Title: NCU09538 – Dipeptidase, Neurospora crassa

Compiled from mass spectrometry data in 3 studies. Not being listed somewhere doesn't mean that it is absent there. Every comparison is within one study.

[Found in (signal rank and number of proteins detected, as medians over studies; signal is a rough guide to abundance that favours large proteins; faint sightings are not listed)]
mycelium  #800 of 3600 (1 study)
cultured cells  #1800 of 3200 (2 studies, 1700 to 1900)
conidia  #2300 of 3600 (1 study)